Title: dido1 (Death inducer-obliterator 1), Danio rerio [A1A5T6]

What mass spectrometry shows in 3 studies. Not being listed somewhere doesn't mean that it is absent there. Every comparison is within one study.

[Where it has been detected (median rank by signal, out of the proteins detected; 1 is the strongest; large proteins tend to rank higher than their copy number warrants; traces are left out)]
- larva | rank 3300 of 6000 (1 study)
- PAC2 cells | rank 4000 of 6400 (1 study)
- larval trunk | rank 3900 of 5700 (1 study)